Myxococcus xanthus MXAN_3383, Uncharacterized protein

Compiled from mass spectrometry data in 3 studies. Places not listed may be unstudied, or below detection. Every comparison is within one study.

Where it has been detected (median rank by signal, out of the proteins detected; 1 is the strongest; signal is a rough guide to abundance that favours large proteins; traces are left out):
* cultured cells [no. 1600 of 4300 (3 studies, 1200 to 1700)]

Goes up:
* ddiA deletion vs wild type, in exponentially growing suspension cultures of Myxococcus xanthus DK1622 in CTT medium: 1.7× (n=4)
* ddiA deletion vs wild type, both treated with mitomycin C for 5 h, in exponentially growing suspension cultures of Myxococcus xanthus DK1622 in CTT medium: 2.1× (n=4)